# Vitis vinifera VIT_00s0231g00070 Cytochrome b561 and DOMON domain-containing protein

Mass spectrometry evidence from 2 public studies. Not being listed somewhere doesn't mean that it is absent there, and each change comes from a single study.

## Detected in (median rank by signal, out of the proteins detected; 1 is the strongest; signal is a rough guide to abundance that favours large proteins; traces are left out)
leaf petiole (Vitis vinifera with Grapevine red blotch virus); rank 1500 of 4000 (1 study)
leaf petiole; rank 1800 of 3900 (1 study)

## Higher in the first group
veraison vs pre-veraison, in berry mesocarp of Niagara Rosada grapevine: 2.8x (n=3)
post-veraison vs pre-veraison, in berry mesocarp of Niagara Rosada grapevine: 1.6x (n=3)

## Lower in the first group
post-veraison vs veraison, in berry mesocarp of Niagara Rosada grapevine: 1.6x (n=3)